Title: Cytosine-specific methyltransferase (EC 2.1.1.37) (BT_4754), Bacteroides thetaiotaomicron [Q89YH8]

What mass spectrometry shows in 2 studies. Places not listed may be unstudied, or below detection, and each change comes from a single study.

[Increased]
* whole cells of Bacteroides thetaiotaomicron VPI-5482; rokA (glucokinase) deletion vs wild type: 2.4x (n=5)
* whole cells of Bacteroides thetaiotaomicron VPI-5482; ppGpp0 in rokA deletion vs rokA deletion alone: 3.2x (n=5)
* whole cells of Bacteroides thetaiotaomicron VPI-5482; rokA deletion in ppGpp0 background vs ppGpp0 alone: 4.3x (n=6)

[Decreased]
* total membrane fraction of Bacteroides thetaiotaomicron VPI-5482 cultured anaerobically in rich medium; bamH deletion vs wild type: 1.6x (n=3)
* whole cells of Bacteroides thetaiotaomicron VPI-5482; BT1221 (G6PDH) deletion vs wild type: 3.3x (n=6)